Title: Caenorhabditis elegans CELE_F33G12.3 DUF1308 domain-containing protein [Q19987]

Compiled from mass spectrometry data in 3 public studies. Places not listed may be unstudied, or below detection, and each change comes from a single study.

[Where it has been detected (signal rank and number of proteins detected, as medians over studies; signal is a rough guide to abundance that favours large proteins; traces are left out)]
  young adult	#2800 of 5400 (1 study)
  whole animal	#4000 of 6000 (1 study)

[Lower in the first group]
  whole L1 larvae of Caenorhabditis elegans (wild type N2) | UV-B (60 mJ/cm2, 6 h) vs mock treatment | 3.3× (n=5)